**Protein content of twelve human colorectal cancer cell lines pooled across metformin and control conditions (rows 1–542 of 8674)**

Twelve human colorectal cancer cell lines were chosen to span the main proteomic subtypes of the disease. They were grown in their standard media with fetal bovine serum for 24 hours and harvested then (time of treatment), or after a further 24 hours without medium change, with or without 10 mM metformin. Metformin is a type 2 diabetes drug that inhibits mitochondrial complex I and activates the energy sensor AMPK. Whole-cell lysates were measured by label-free data-independent acquisition mass spectrometry.

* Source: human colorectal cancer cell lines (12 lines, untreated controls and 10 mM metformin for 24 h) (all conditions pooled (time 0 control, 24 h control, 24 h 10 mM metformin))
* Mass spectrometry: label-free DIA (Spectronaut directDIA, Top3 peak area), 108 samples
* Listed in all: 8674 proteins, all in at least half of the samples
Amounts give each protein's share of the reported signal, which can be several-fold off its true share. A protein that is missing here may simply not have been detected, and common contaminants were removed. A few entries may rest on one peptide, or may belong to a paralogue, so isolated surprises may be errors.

| Rank | Gene | Share (%) | Found in |
| --- | --- | --- | --- |
| 1 | ACTB | 3.4 | 108/108 |
| 2 | TUBA1A | 1.2 | 108/108 |
| 3 | EEF1A1 | 1.2 | 108/108 |
| 4 | H2AC11/H2AC7/H2AC12/… | 1.1 | 108/108 |
| 5 | KRT8 | 0.97 | 108/108 |
| 6 | KRT18 | 0.95 | 108/108 |
| 7 | KRT19 | 0.87 | 108/108 |
| 8 | HSP90AB1 | 0.8 | 108/108 |
| 9 | PKM | 0.8 | 108/108 |
| 10 | TUBB4B | 0.79 | 108/108 |
| 11 | PPIA | 0.63 | 108/108 |
| 12 | HSPE1 | 0.61 | 108/108 |
| 13 | H2BC11/H2BC21 | 0.56 | 108/108 |
| 14 | GAPDH | 0.51 | 108/108 |
| 15 | VIM | 0.49 | 108/108 |
| 16 | ENO1 | 0.48 | 108/108 |
| 17 | HNRNPC | 0.46 | 108/108 |
| 18 | HSPD1 | 0.44 | 108/108 |
| 19 | HSPA8 | 0.41 | 108/108 |
| 20 | ANXA2 | 0.39 | 108/108 |
| 21 | NPM1 | 0.38 | 108/108 |
| 22 | TPI1 | 0.37 | 108/108 |
| 23 | ACTG2 | 0.37 | 108/108 |
| 24 | YWHAB | 0.37 | 108/108 |
| 25 | S100A6 | 0.36 | 108/108 |
| 26 | LDHA | 0.36 | 108/108 |
| 27 | PRDX1 | 0.36 | 108/108 |
| 28 | HNRNPA2B1 | 0.35 | 108/108 |
| 29 | HSPA5 | 0.35 | 108/108 |
| 30 | ATP5F1A | 0.34 | 108/108 |
| 31 | PDIA3 | 0.32 | 108/108 |
| 32 | NCL | 0.32 | 108/108 |
| 33 | PFN1 | 0.3 | 108/108 |
| 34 | CFL1 | 0.29 | 108/108 |
| 35 | LMNA | 0.29 | 108/108 |
| 36 | MDH2 | 0.28 | 108/108 |
| 37 | NME2 | 0.27 | 108/108 |
| 38 | ALDOA | 0.27 | 108/108 |
| 39 | HNRNPA1 | 0.24 | 108/108 |
| 40 | PGK1 | 0.24 | 108/108 |
| 41 | RAN | 0.24 | 108/108 |
| 42 | HNRNPK | 0.24 | 108/108 |
| 43 | TUBB | 0.23 | 108/108 |
| 44 | EEF2 | 0.22 | 108/108 |
| 45 | TXN | 0.21 | 108/108 |
| 46 | HSP90B1 | 0.2 | 108/108 |
| 47 | DST | 0.19 | 108/108 |
| 48 | HSPA1A/HSPA1B | 0.19 | 108/108 |
| 49 | TKT | 0.19 | 108/108 |
| 50 | HNRNPD | 0.19 | 108/108 |
| 51 | ACTN1 | 0.18 | 108/108 |
| 52 | H2BC5/H2BC18/H2BC9/… | 0.18 | 108/108 |
| 53 | HNRNPH1 | 0.17 | 108/108 |
| 54 | RPL12 | 0.17 | 108/108 |
| 55 | SRSF1 | 0.17 | 108/108 |
| 56 | SYNC | 0.17 | 108/108 |
| 57 | HSP90AA1 | 0.17 | 108/108 |
| 58 | LDHB | 0.17 | 108/108 |
| 59 | ACTN4 | 0.17 | 108/108 |
| 60 | ATP5F1B | 0.17 | 108/108 |
| 61 | EIF5A | 0.17 | 108/108 |
| 62 | RPS27A | 0.17 | 108/108 |
| 63 | HSP90AA4P | 0.16 | 108/108 |
| 64 | HSPA9 | 0.16 | 108/108 |
| 65 | PGK2 | 0.15 | 108/108 |
| 66 | CALR | 0.15 | 108/108 |
| 67 | YWHAE | 0.15 | 108/108 |
| 68 | SLC25A5 | 0.15 | 108/108 |
| 69 | ACTG1 | 0.15 | 108/108 |
| 70 | GSTP1 | 0.15 | 104/108 |
| 71 | ACTA1 | 0.15 | 108/108 |
| 72 | XK | 0.15 | 102/108 |
| 73 | RPS25 | 0.15 | 108/108 |
| 74 | CLIC1 | 0.14 | 108/108 |
| 75 | PRDX2 | 0.14 | 108/108 |
| 76 | PCBP1 | 0.14 | 108/108 |
| 77 | NGEF | 0.14 | 105/108 |
| 78 | RPS4X | 0.14 | 108/108 |
| 79 | SRSF3 | 0.14 | 108/108 |
| 80 | HNRNPU | 0.13 | 108/108 |
| 81 | H4C1 | 0.13 | 108/108 |
| 82 | FAU | 0.13 | 108/108 |
| 83 | PTMA | 0.13 | 108/108 |
| 84 | PPIB | 0.13 | 108/108 |
| 85 | EEF1G | 0.13 | 108/108 |
| 86 | H3C1/H3-3A/H3-4/… | 0.12 | 108/108 |
| 87 | PGD | 0.12 | 108/108 |
| 88 | TUBAL3 | 0.12 | 108/108 |
| 89 | CANX | 0.12 | 108/108 |
| 90 | MIF | 0.12 | 108/108 |
| 91 | P4HB | 0.12 | 108/108 |
| 92 | VN1R5 | 0.12 | 108/108 |
| 93 | BUB1 | 0.12 | 108/108 |
| 94 | SRSF2 | 0.12 | 108/108 |
| 95 | EIF4A1 | 0.12 | 108/108 |
| 96 | DIO2 | 0.12 | 107/108 |
| 97 | RPS19 | 0.12 | 108/108 |
| 98 | RPLP1 | 0.11 | 108/108 |
| 99 | TALDO1 | 0.11 | 108/108 |
| 100 | CLTC | 0.11 | 108/108 |
| 101 | RPLP2 | 0.11 | 108/108 |
| 102 | RPL19 | 0.11 | 108/108 |
| 103 | RPSA | 0.11 | 108/108 |
| 104 | ACTBL2 | 0.11 | 108/108 |
| 105 | RPLP0 | 0.11 | 108/108 |
| 106 | RPS20 | 0.11 | 108/108 |
| 107 | PHB2 | 0.11 | 108/108 |
| 108 | PDIA4 | 0.11 | 108/108 |
| 109 | S100A10 | 0.11 | 108/108 |
| 110 | AHCY | 0.11 | 108/108 |
| 111 | RACK1 | 0.11 | 108/108 |
| 112 | LMNB2 | 0.11 | 108/108 |
| 113 | RPS10 | 0.11 | 108/108 |
| 114 | HMGB1 | 0.11 | 108/108 |
| 115 | TRIM28 | 0.1 | 108/108 |
| 116 | ILF2 | 0.1 | 108/108 |
| 117 | TOLLIP | 0.1 | 108/108 |
| 118 | HNRNPA3 | 0.1 | 108/108 |
| 119 | EFTUD2 | 0.1 | 108/108 |
| 120 | MYH9 | 0.1 | 108/108 |
| 121 | NACA2 | 0.1 | 108/108 |
| 122 | PCBP2 | 0.099 | 108/108 |
| 123 | AHNAK | 0.099 | 108/108 |
| 124 | UBE2V1 | 0.098 | 108/108 |
| 125 | RPS3 | 0.097 | 108/108 |
| 126 | PTGES3 | 0.097 | 108/108 |
| 127 | HNRNPM | 0.095 | 108/108 |
| 128 | PHB1 | 0.094 | 108/108 |
| 129 | LASP1 | 0.093 | 108/108 |
| 130 | RPS2 | 0.093 | 108/108 |
| 131 | NONO | 0.092 | 108/108 |
| 132 | UBA1 | 0.092 | 108/108 |
| 133 | FUBP1 | 0.091 | 108/108 |
| 134 | PSME1 | 0.091 | 108/108 |
| 135 | RPS14 | 0.091 | 108/108 |
| 136 | RPS7 | 0.091 | 108/108 |
| 137 | SET | 0.091 | 108/108 |
| 138 | VDAC1 | 0.089 | 108/108 |
| 139 | FLNB | 0.089 | 108/108 |
| 140 | GPI | 0.088 | 108/108 |
| 141 | SND1 | 0.088 | 108/108 |
| 142 | LRPPRC | 0.088 | 108/108 |
| 143 | C1QBP | 0.087 | 108/108 |
| 144 | RPL27A | 0.087 | 108/108 |
| 145 | PICK1 | 0.087 | 108/108 |
| 146 | RPL23A | 0.086 | 108/108 |
| 147 | STIP1 | 0.085 | 108/108 |
| 148 | RPS21 | 0.085 | 108/108 |
| 149 | SFPQ | 0.085 | 108/108 |
| 150 | DHX9 | 0.085 | 108/108 |
| 151 | RPS12 | 0.084 | 108/108 |
| 152 | TUBA4A | 0.084 | 108/108 |
| 153 | RAB9B | 0.084 | 108/108 |
| 154 | LGALS3 | 0.084 | 108/108 |
| 155 | FKBP4 | 0.084 | 108/108 |
| 156 | PDIA6 | 0.083 | 108/108 |
| 157 | CCT8 | 0.083 | 108/108 |
| 158 | EEF1B2 | 0.082 | 108/108 |
| 159 | SYNCRIP | 0.082 | 108/108 |
| 160 | YWHAZ | 0.082 | 108/108 |
| 161 | CALM1/CALM2/CALM3 | 0.081 | 108/108 |
| 162 | HNRNPF | 0.081 | 108/108 |
| 163 | PRDX6 | 0.081 | 108/108 |
| 164 | ETFB | 0.08 | 108/108 |
| 165 | ENO2 | 0.08 | 108/108 |
| 166 | ANXA1 | 0.08 | 108/108 |
| 167 | RPL11 | 0.079 | 108/108 |
| 168 | RANBP1 | 0.079 | 108/108 |
| 169 | RPL13A | 0.078 | 108/108 |
| 170 | GDI2 | 0.078 | 108/108 |
| 171 | MATR3 | 0.078 | 108/108 |
| 172 | SRSF6 | 0.077 | 108/108 |
| 173 | CD22 | 0.077 | 108/108 |
| 174 | ARF3 | 0.077 | 108/108 |
| 175 | PEBP1 | 0.077 | 108/108 |
| 176 | VCP | 0.076 | 108/108 |
| 177 | RPS18 | 0.076 | 108/108 |
| 178 | RPL8 | 0.076 | 108/108 |
| 179 | MTHFD1 | 0.076 | 108/108 |
| 180 | YWHAQ | 0.076 | 108/108 |
| 181 | PARK7 | 0.076 | 108/108 |
| 182 | RPL23 | 0.075 | 108/108 |
| 183 | DPYSL5 | 0.075 | 108/108 |
| 184 | SOD1 | 0.075 | 108/108 |
| 185 | CS | 0.074 | 108/108 |
| 186 | SHMT2 | 0.074 | 108/108 |
| 187 | CCT3 | 0.074 | 108/108 |
| 188 | CTTN | 0.074 | 108/108 |
| 189 | EWSR1 | 0.074 | 108/108 |
| 190 | HDGF | 0.074 | 108/108 |
| 191 | NIN | 0.074 | 108/108 |
| 192 | HSPB1 | 0.074 | 106/108 |
| 193 | RPS3A | 0.074 | 108/108 |
| 194 | RAC1 | 0.073 | 108/108 |
| 195 | RBMX | 0.073 | 108/108 |
| 196 | ALDH2 | 0.073 | 108/108 |
| 197 | RPL7 | 0.073 | 108/108 |
| 198 | GANAB | 0.073 | 108/108 |
| 199 | CCT6A | 0.072 | 108/108 |
| 200 | PCNA | 0.072 | 108/108 |
| 201 | PRKCSH | 0.071 | 108/108 |
| 202 | EZR | 0.071 | 108/108 |
| 203 | PAICS | 0.071 | 108/108 |
| 204 | ANXA4 | 0.071 | 108/108 |
| 205 | PCDHGA12 | 0.07 | 107/108 |
| 206 | FLNA | 0.07 | 108/108 |
| 207 | RPS5 | 0.07 | 108/108 |
| 208 | DDOST | 0.07 | 108/108 |
| 209 | PFKL | 0.07 | 108/108 |
| 210 | MAP4 | 0.07 | 108/108 |
| 211 | PRDX5 | 0.07 | 108/108 |
| 212 | SUMO2 | 0.069 | 108/108 |
| 213 | PLEC | 0.069 | 108/108 |
| 214 | ANP32A | 0.068 | 108/108 |
| 215 | STMN1 | 0.068 | 108/108 |
| 216 | NASP | 0.068 | 108/108 |
| 217 | UBE2N | 0.067 | 108/108 |
| 218 | EIF2S1 | 0.067 | 108/108 |
| 219 | SERBP1 | 0.067 | 108/108 |
| 220 | ILF3 | 0.067 | 108/108 |
| 221 | PTBP1 | 0.067 | 108/108 |
| 222 | HMGA1 | 0.067 | 108/108 |
| 223 | G3BP1 | 0.066 | 108/108 |
| 224 | MYL12B/MYL12A | 0.066 | 108/108 |
| 225 | TARS1 | 0.066 | 108/108 |
| 226 | VDAC2 | 0.066 | 108/108 |
| 227 | SSBP1 | 0.065 | 108/108 |
| 228 | APRT | 0.064 | 108/108 |
| 229 | HNRNPAB | 0.064 | 108/108 |
| 230 | RPS28 | 0.064 | 108/108 |
| 231 | IDH1 | 0.064 | 108/108 |
| 232 | CTSD | 0.063 | 108/108 |
| 233 | RPL9 | 0.063 | 108/108 |
| 234 | SRSF7 | 0.063 | 108/108 |
| 235 | HNRNPL | 0.063 | 108/108 |
| 236 | DDX39B | 0.062 | 108/108 |
| 237 | NQO1 | 0.062 | 108/108 |
| 238 | HNRNPH3 | 0.062 | 108/108 |
| 239 | XRCC5 | 0.062 | 108/108 |
| 240 | ABCB6 | 0.062 | 108/108 |
| 241 | ACTR3 | 0.061 | 108/108 |
| 242 | TUBB4A | 0.061 | 108/108 |
| 243 | CRYAA | 0.061 | 96/108 |
| 244 | NAMPT | 0.06 | 108/108 |
| 245 | HINT1 | 0.06 | 108/108 |
| 246 | CNBP | 0.06 | 108/108 |
| 247 | KIF21B | 0.059 | 81/108 |
| 248 | EIF3G | 0.059 | 108/108 |
| 249 | PA2G4 | 0.059 | 108/108 |
| 250 | NME1 | 0.059 | 108/108 |
| 251 | RPL29 | 0.059 | 108/108 |
| 252 | KIF21A | 0.059 | 108/108 |
| 253 | ATP1A1 | 0.058 | 108/108 |
| 254 | CCT5 | 0.058 | 108/108 |
| 255 | SH3RF1 | 0.058 | 108/108 |
| 256 | TCP1 | 0.058 | 108/108 |
| 257 | RALY | 0.057 | 108/108 |
| 258 | RPL22 | 0.057 | 106/108 |
| 259 | ACTN2 | 0.057 | 103/108 |
| 260 | SLC4A4 | 0.057 | 108/108 |
| 261 | ACTR3B | 0.057 | 108/108 |
| 262 | SNRNP70 | 0.057 | 108/108 |
| 263 | EIF4G1 | 0.057 | 108/108 |
| 264 | GART | 0.057 | 108/108 |
| 265 | ELOB | 0.057 | 108/108 |
| 266 | PPA1 | 0.056 | 108/108 |
| 267 | EIF2S3 | 0.056 | 108/108 |
| 268 | RPS15A | 0.056 | 108/108 |
| 269 | SF3B2 | 0.056 | 108/108 |
| 270 | CCT4 | 0.055 | 108/108 |
| 271 | S100A11 | 0.055 | 108/108 |
| 272 | PPP1CA | 0.055 | 108/108 |
| 273 | MGST2 | 0.055 | 85/108 |
| 274 | RBBP4 | 0.055 | 108/108 |
| 275 | RPS17 | 0.054 | 108/108 |
| 276 | RPL10 | 0.054 | 108/108 |
| 277 | DARS1 | 0.054 | 108/108 |
| 278 | CAND1 | 0.054 | 108/108 |
| 279 | PSMA1 | 0.054 | 108/108 |
| 280 | VRK1 | 0.054 | 108/108 |
| 281 | RHOC | 0.054 | 108/108 |
| 282 | PDXDC1 | 0.054 | 108/108 |
| 283 | SIX5 | 0.054 | 108/108 |
| 284 | RPL35A | 0.053 | 108/108 |
| 285 | TMPO | 0.053 | 108/108 |
| 286 | GOT2 | 0.053 | 108/108 |
| 287 | MT-CO2 | 0.053 | 108/108 |
| 288 | RDX | 0.053 | 108/108 |
| 289 | PLXNA1 | 0.053 | 108/108 |
| 290 | GOT1 | 0.053 | 108/108 |
| 291 | ANP32B | 0.053 | 108/108 |
| 292 | CSE1L | 0.052 | 108/108 |
| 293 | PSMA7 | 0.052 | 108/108 |
| 294 | VAT1 | 0.052 | 108/108 |
| 295 | FAS | 0.052 | 106/108 |
| 296 | SNRPB | 0.052 | 108/108 |
| 297 | ATIC | 0.052 | 108/108 |
| 298 | TRAP1 | 0.052 | 108/108 |
| 299 | PPP2CB | 0.051 | 108/108 |
| 300 | FASN | 0.051 | 108/108 |
| 301 | COTL1 | 0.051 | 108/108 |
| 302 | LRCH3 | 0.051 | 105/108 |
| 303 | PRDX3 | 0.051 | 108/108 |
| 304 | RAD23B | 0.05 | 108/108 |
| 305 | DNAJA2 | 0.05 | 108/108 |
| 306 | HADHB | 0.05 | 108/108 |
| 307 | RPL13 | 0.05 | 108/108 |
| 308 | GSTO1 | 0.05 | 108/108 |
| 309 | SNRPGP15/SNRPG | 0.05 | 108/108 |
| 310 | EIF4H | 0.05 | 108/108 |
| 311 | FABP5 | 0.05 | 108/108 |
| 312 | MYH10 | 0.05 | 108/108 |
| 313 | MAT2A | 0.049 | 108/108 |
| 314 | RBM14 | 0.049 | 108/108 |
| 315 | RPS16 | 0.049 | 108/108 |
| 316 | RPL6 | 0.049 | 108/108 |
| 317 | EIF3A | 0.049 | 108/108 |
| 318 | RPS9 | 0.049 | 108/108 |
| 319 | SLC25A3 | 0.049 | 108/108 |
| 320 | AFF1 | 0.049 | 108/108 |
| 321 | ARF4 | 0.049 | 108/108 |
| 322 | PAFAH1B2 | 0.049 | 108/108 |
| 323 | RCC1 | 0.048 | 108/108 |
| 324 | C1orf167 | 0.048 | 108/108 |
| 325 | BLTP3A | 0.048 | 108/108 |
| 326 | KARS1 | 0.048 | 108/108 |
| 327 | H2AC21 | 0.048 | 108/108 |
| 328 | BAMBI | 0.048 | 87/108 |
| 329 | RPL27 | 0.047 | 108/108 |
| 330 | FKBP3 | 0.047 | 108/108 |
| 331 | C10orf67 | 0.047 | 108/108 |
| 332 | DDX17 | 0.047 | 108/108 |
| 333 | PGAM5 | 0.047 | 108/108 |
| 334 | MAN2C1 | 0.047 | 108/108 |
| 335 | RPL10A | 0.047 | 108/108 |
| 336 | CALU | 0.047 | 108/108 |
| 337 | YBX1 | 0.046 | 108/108 |
| 338 | PSMB2 | 0.046 | 108/108 |
| 339 | TUFM | 0.046 | 108/108 |
| 340 | EIF4B | 0.046 | 108/108 |
| 341 | TAF15 | 0.046 | 108/108 |
| 342 | PRKDC | 0.046 | 108/108 |
| 343 | PGAM1 | 0.046 | 108/108 |
| 344 | CCT7 | 0.046 | 108/108 |
| 345 | RAB7A | 0.045 | 108/108 |
| 346 | HSP90AA2P | 0.045 | 106/108 |
| 347 | CAD | 0.045 | 108/108 |
| 348 | IDH2 | 0.045 | 108/108 |
| 349 | BUB3 | 0.045 | 108/108 |
| 350 | ACLY | 0.045 | 108/108 |
| 351 | FH | 0.045 | 108/108 |
| 352 | MDH1 | 0.045 | 108/108 |
| 353 | LMAN2 | 0.045 | 108/108 |
| 354 | EIF6 | 0.045 | 108/108 |
| 355 | RPL15 | 0.044 | 108/108 |
| 356 | DDX5 | 0.044 | 108/108 |
| 357 | CTSB | 0.044 | 108/108 |
| 358 | CORO1B | 0.044 | 108/108 |
| 359 | ERP44 | 0.044 | 108/108 |
| 360 | CDC37 | 0.044 | 108/108 |
| 361 | ARHGDIA | 0.044 | 108/108 |
| 362 | ANXA5 | 0.044 | 108/108 |
| 363 | LGALS4 | 0.044 | 82/108 |
| 364 | UGDH | 0.044 | 108/108 |
| 365 | PRMT1 | 0.044 | 108/108 |
| 366 | ARHGEF25 | 0.044 | 108/108 |
| 367 | JPT1 | 0.044 | 108/108 |
| 368 | CAPN1 | 0.044 | 108/108 |
| 369 | RPS11 | 0.044 | 108/108 |
| 370 | PDHA1 | 0.043 | 108/108 |
| 371 | LAMP1 | 0.043 | 108/108 |
| 372 | HSPA4 | 0.043 | 108/108 |
| 373 | PDAP1 | 0.043 | 108/108 |
| 374 | MCM3 | 0.043 | 108/108 |
| 375 | ACP1 | 0.043 | 108/108 |
| 376 | CKMT2 | 0.043 | 102/108 |
| 377 | COX4I1 | 0.043 | 108/108 |
| 378 | OLA1 | 0.042 | 108/108 |
| 379 | RPL4 | 0.042 | 108/108 |
| 380 | UBE2L3 | 0.042 | 108/108 |
| 381 | VCL | 0.042 | 108/108 |
| 382 | COX7A2 | 0.042 | 108/108 |
| 383 | COPB2 | 0.042 | 108/108 |
| 384 | RPL31 | 0.042 | 108/108 |
| 385 | HAS1 | 0.041 | 108/108 |
| 386 | RPS26 | 0.041 | 108/108 |
| 387 | APEX1 | 0.041 | 108/108 |
| 388 | GNB2 | 0.041 | 108/108 |
| 389 | TMSB4X | 0.041 | 108/108 |
| 390 | IMPDH2 | 0.041 | 108/108 |
| 391 | PCBD1 | 0.041 | 108/108 |
| 392 | ECHDC3 | 0.041 | 108/108 |
| 393 | ANXA11 | 0.041 | 108/108 |
| 394 | SYNE1 | 0.041 | 108/108 |
| 395 | RPS6 | 0.041 | 108/108 |
| 396 | TPT1 | 0.04 | 108/108 |
| 397 | NAP1L4 | 0.04 | 108/108 |
| 398 | EIF3C | 0.04 | 108/108 |
| 399 | SUB1 | 0.04 | 108/108 |
| 400 | PAFAH1B3 | 0.04 | 108/108 |
| 401 | PSAP | 0.04 | 108/108 |
| 402 | RAB19 | 0.04 | 108/108 |
| 403 | RPN1 | 0.04 | 108/108 |
| 404 | SRSF9 | 0.04 | 108/108 |
| 405 | TPM3 | 0.04 | 108/108 |
| 406 | YBX3 | 0.04 | 108/108 |
| 407 | OR2J2/OR2J1 | 0.04 | 107/108 |
| 408 | HNRNPDL | 0.04 | 108/108 |
| 409 | SNRPA1 | 0.04 | 108/108 |
| 410 | CAP1 | 0.039 | 108/108 |
| 411 | PSMB6 | 0.039 | 108/108 |
| 412 | CPNE8 | 0.039 | 108/108 |
| 413 | SEPTIN7 | 0.039 | 108/108 |
| 414 | CLNS1A | 0.039 | 108/108 |
| 415 | MYH13 | 0.039 | 108/108 |
| 416 | SNRPD2 | 0.039 | 108/108 |
| 417 | NSFL1C | 0.039 | 108/108 |
| 418 | PSMB1 | 0.038 | 108/108 |
| 419 | IARS1 | 0.038 | 108/108 |
| 420 | PSMA4 | 0.038 | 108/108 |
| 421 | HADHA | 0.038 | 108/108 |
| 422 | XRCC6 | 0.038 | 108/108 |
| 423 | MYL9 | 0.038 | 108/108 |
| 424 | PRPF8 | 0.038 | 108/108 |
| 425 | KPNB1 | 0.038 | 108/108 |
| 426 | ACTN3 | 0.038 | 108/108 |
| 427 | PABPC1 | 0.038 | 108/108 |
| 428 | RUVBL2 | 0.038 | 108/108 |
| 429 | MVP | 0.038 | 108/108 |
| 430 | FKBP1A | 0.038 | 108/108 |
| 431 | RPS27L | 0.038 | 108/108 |
| 432 | DYNC1H1 | 0.038 | 108/108 |
| 433 | BZW2 | 0.037 | 108/108 |
| 434 | SDHA | 0.037 | 108/108 |
| 435 | TXNDC5 | 0.037 | 108/108 |
| 436 | CCDC34 | 0.037 | 108/108 |
| 437 | RPS13 | 0.037 | 108/108 |
| 438 | EIF1AY | 0.037 | 108/108 |
| 439 | RPL28 | 0.037 | 108/108 |
| 440 | H2AZ1/H2AZ2 | 0.037 | 108/108 |
| 441 | EPB41L2 | 0.037 | 108/108 |
| 442 | PRPF19 | 0.037 | 108/108 |
| 443 | HM13 | 0.037 | 108/108 |
| 444 | CBX3 | 0.037 | 108/108 |
| 445 | CTNNA1 | 0.037 | 108/108 |
| 446 | MTHFD2 | 0.036 | 108/108 |
| 447 | SNRPD3 | 0.036 | 108/108 |
| 448 | PSMA3 | 0.036 | 108/108 |
| 449 | PIAS4 | 0.036 | 108/108 |
| 450 | ARCN1 | 0.036 | 108/108 |
| 451 | KHSRP | 0.036 | 108/108 |
| 452 | RAP1B | 0.036 | 108/108 |
| 453 | SLC1A5 | 0.036 | 108/108 |
| 454 | SYNGR2 | 0.036 | 108/108 |
| 455 | COX5A | 0.036 | 108/108 |
| 456 | WDR1 | 0.036 | 108/108 |
| 457 | TSN | 0.036 | 108/108 |
| 458 | RBM8A | 0.036 | 108/108 |
| 459 | THRAP3 | 0.036 | 108/108 |
| 460 | MYH14 | 0.036 | 108/108 |
| 461 | SF3B1 | 0.036 | 108/108 |
| 462 | CKMT1A | 0.036 | 103/108 |
| 463 | EIF3B | 0.036 | 108/108 |
| 464 | VPS26A | 0.036 | 108/108 |
| 465 | ARPC4 | 0.036 | 108/108 |
| 466 | SNRPE | 0.035 | 108/108 |
| 467 | CAPZB | 0.035 | 108/108 |
| 468 | SERPINB1 | 0.035 | 108/108 |
| 469 | PYGM | 0.035 | 108/108 |
| 470 | GARS1 | 0.035 | 108/108 |
| 471 | LMNB1 | 0.035 | 108/108 |
| 472 | NACAD | 0.035 | 106/108 |
| 473 | GLO1 | 0.035 | 108/108 |
| 474 | ATP5F1D | 0.035 | 108/108 |
| 475 | RPL5 | 0.035 | 108/108 |
| 476 | STOML2 | 0.035 | 108/108 |
| 477 | SARNP | 0.035 | 108/108 |
| 478 | NUDC | 0.034 | 108/108 |
| 479 | G6PD | 0.034 | 108/108 |
| 480 | RPL3 | 0.034 | 108/108 |
| 481 | SSB | 0.034 | 108/108 |
| 482 | LRRC59 | 0.034 | 108/108 |
| 483 | PIK3AP1 | 0.034 | 108/108 |
| 484 | PGRMC1 | 0.034 | 108/108 |
| 485 | SH3BP4 | 0.034 | 108/108 |
| 486 | DUT | 0.034 | 108/108 |
| 487 | CCT2 | 0.034 | 108/108 |
| 488 | EPRS1 | 0.034 | 108/108 |
| 489 | RNPEP | 0.034 | 108/108 |
| 490 | ETHE1 | 0.034 | 108/108 |
| 491 | HSP90AB4P | 0.033 | 108/108 |
| 492 | ETF1 | 0.033 | 108/108 |
| 493 | VIL1 | 0.033 | 96/108 |
| 494 | NSF | 0.033 | 108/108 |
| 495 | MYH11 | 0.033 | 108/108 |
| 496 | DHX15 | 0.033 | 108/108 |
| 497 | RNH1 | 0.033 | 108/108 |
| 498 | TOMM22 | 0.033 | 108/108 |
| 499 | IQGAP1 | 0.033 | 108/108 |
| 500 | RPL17 | 0.033 | 108/108 |
| 501 | RCC2 | 0.033 | 108/108 |
| 502 | NPEPPS | 0.033 | 108/108 |
| 503 | CBR1 | 0.033 | 108/108 |
| 504 | AP2B1 | 0.033 | 108/108 |
| 505 | RPL7A | 0.033 | 108/108 |
| 506 | MAPRE1 | 0.033 | 108/108 |
| 507 | ST13 | 0.033 | 108/108 |
| 508 | VPS35 | 0.033 | 108/108 |
| 509 | STON2 | 0.033 | 108/108 |
| 510 | ANXA3 | 0.033 | 102/108 |
| 511 | CDC42 | 0.033 | 108/108 |
| 512 | RPL36 | 0.032 | 108/108 |
| 513 | SSRP1 | 0.032 | 108/108 |
| 514 | SUCLA2 | 0.032 | 108/108 |
| 515 | MCM7 | 0.032 | 108/108 |
| 516 | DDX1 | 0.032 | 108/108 |
| 517 | VAPB | 0.032 | 108/108 |
| 518 | PSMC4 | 0.032 | 108/108 |
| 519 | TRIM32 | 0.032 | 108/108 |
| 520 | IPO7 | 0.032 | 108/108 |
| 521 | RPS15 | 0.032 | 108/108 |
| 522 | DSG3 | 0.032 | 108/108 |
| 523 | UQCRFS1 | 0.032 | 108/108 |
| 524 | TARS3 | 0.032 | 108/108 |
| 525 | EIF3E | 0.032 | 108/108 |
| 526 | SUPT16H | 0.032 | 108/108 |
| 527 | CAPZA2 | 0.032 | 108/108 |
| 528 | LAMP2 | 0.032 | 108/108 |
| 529 | MCM4 | 0.032 | 108/108 |
| 530 | TXNRD1 | 0.032 | 108/108 |
| 531 | NAXE | 0.032 | 108/108 |
| 532 | LPCAT2 | 0.032 | 108/108 |
| 533 | RPN2 | 0.032 | 108/108 |
| 534 | DPP3 | 0.031 | 108/108 |
| 535 | FUS | 0.031 | 108/108 |
| 536 | MARS1 | 0.031 | 108/108 |
| 537 | FUBP3 | 0.031 | 108/108 |
| 538 | NUP93 | 0.031 | 108/108 |
| 539 | AIMP1 | 0.031 | 108/108 |
| 540 | RAB11A | 0.031 | 108/108 |
| 541 | SEPTIN9 | 0.031 | 108/108 |
| 542 | BCLAF1 | 0.031 | 108/108 |

The most abundant proteins are typical of cultured epithelial cancer cells: cytoskeletal actin and tubulins, the simple-epithelium keratins 8, 18 and 19, glycolytic enzymes such as pyruvate kinase, enolase and lactate dehydrogenase A, chaperones and histones. Vimentin ranks high as well, which likely reflects the less epithelial lines in the panel. Because the lines differ strongly from one another, this ranking is an average over a heterogeneous pool, and some isoform-level assignments, such as smooth-muscle gamma actin, probably come from peptides shared with more common family members. The 108 samples are triplicate dishes of each of the 12 lines per condition, not independent donors.